# CEP63, Centrosomal protein of 63 kDa in Homo sapiens

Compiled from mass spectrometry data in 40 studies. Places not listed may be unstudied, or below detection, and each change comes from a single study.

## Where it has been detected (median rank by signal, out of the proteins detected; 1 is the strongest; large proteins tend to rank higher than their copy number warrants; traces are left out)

- OV231 cells — rank 2300 of 7200 (1 study)
- OVCAR-3 cells — rank 2800 of 7300 (1 study)
- HMC3 cells — rank 3300 of 8100 (2 studies, 2000 to 4600)
- HEK293T cells — rank 3700 of 7600 (3 studies, 2200 to 6600)
- THP-1 macrophages — rank 2700 of 4000 (2 studies, 550 to 4800)
- OV81.2 cells — rank 3800 of 7200 (1 study)
- PEO1 cells — rank 3600 of 6300 (1 study)
- NT2-D1 cells — rank 3300 of 4800 (1 study)
- D283 Med cells — rank 4900 of 9600 (1 study)
- MM.1S cells — rank 4700 of 8300 (1 study)
- HFFF-TERT fibroblasts — rank 3900 of 5700 (1 study)
- T-ALL cells — rank 4500 of 7500 (1 study)
- HFFF-TERT fibroblasts (Homo sapiens with Vaccinia virus) — rank 4000 of 5800 (1 study)
- NALM-6 cells — rank 4900 of 8100 (1 study)
- Jurkat cells — rank 4800 of 7600 (4 studies, 2900 to 5200)
- HFFF2 cells (Homo sapiens with Human betaherpesvirus 5) — rank 4600 of 6800 (1 study)
- HFFF2 cells — rank 4500 of 6700 (1 study)
- A549 cells — rank 5100 of 7900 (1 study)
- U2OS cells — rank 5300 of 8000 (1 study)
- SEM cells — rank 5500 of 8100 (1 study)
- K562 cells — rank 5600 of 8100 (1 study)
- SH-SY5Y cells — rank 6000 of 8700 (1 study)

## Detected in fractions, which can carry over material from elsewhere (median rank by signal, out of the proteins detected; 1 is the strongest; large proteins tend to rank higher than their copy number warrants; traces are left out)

- KE-37 cells, centrosomes — rank 48 of 3000 (1 study)
- U2OS cells, SDS-insoluble fraction — rank 190 of 1000 (1 study)
- MDA-MB-231 cells, cytosol — rank 1000 of 4200 (1 study)

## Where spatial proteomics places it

- mitochondrial membrane (UniProt gives cytoplasm and cytoskeleton) — HCC827 cells, U251 cells
- mitochondrion (UniProt gives cytoplasm and cytoskeleton) — NCI-H2009 cells, NCI-H727 cells
- centrosome — HEK293 cells

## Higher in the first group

- migrasomes purified from human 786-O renal carcinoma cells | ITM2B knockdown vs control | 1.5x (n=3)
- angular gyrus of human brain, sarkosyl-insoluble fraction | Alzheimer's disease vs age-matched controls | 1.6x (n=44)
- human HCCLM3 hepatocellular carcinoma cells | TGFB1 (10 ng/mL, 48 h) vs untreated | 2.2x (n=3)
- human HFFF-TERT fibroblasts | C6L-deleted vs wild-type vaccinia virus infection (12 h) | 2.8x (n=3)

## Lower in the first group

- human HFFF-TERT fibroblasts | MG132 (from 2 h after infection) vs no MG132, in vaccinia virus infection at 12 h | 1.5x (n=3)
- human HFFF-TERT telomerase-immortalised foreskin fibroblasts | MVA infection (12 h) vs mock-infected | 1.8x (n=2)
- human HFFF-TERT telomerase-immortalised foreskin fibroblasts | MVA infection (18 h) vs mock-infected | 2.1x (n=2)
- human HFFF-TERT telomerase-immortalised foreskin fibroblasts | MVA infection with cytosine arabinoside (18 h) vs mock-infected | 1.5x (n=2)
- human Ff-I01 iPSCs differentiated into hepatocyte-like cells in 2D culture | day 4 of differentiation vs day 0 iPSCs | 1.4x (n=2)
- human LNCaP cells | compound T (48 h) vs DMSO | 2x (n=3)
- human MM.1S multiple myeloma cells | E14 (1 µM, 18 h) vs DMSO | 1.7x (n=4)
- PMA-differentiated human THP-1 macrophages | MVA infection (12 h) vs mock-infected (12 h) | 1.5x (n=2)
- PMA-differentiated human THP-1 macrophages | MVA infection with cytosine arabinoside (12 h) vs mock-infected (12 h) | 1.4x (n=2)
- human U2OS cells | EL133 vs DMSO | 2.2x (n=4)

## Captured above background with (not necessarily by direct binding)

- streptavidin pull-downs of APEX2-biotinylated proteins from human HEK293T cells | late endosome/lysosome APEX2 (LAMTOR1) vs cytosolic APEX2 (NES) | 6.7x (n=3)
- centrosome-bait immunoprecipitates from iPSC-derived human neural stem cells (day 15) | CEP63 pull-down vs no-antibody control, DMSO-treated | quantified only in CEP63 DMSO (n=4)
- APEX2 proximity-labelling streptavidin pull-downs from human U2OS Flp-In T-REx cells expressing mitochondria-anchored FRB-FIS1 | APEX2-ULK1 wild type vs APEX2 alone, both tethered to mitochondria | quantified only in ULK1 wild-type (n=3)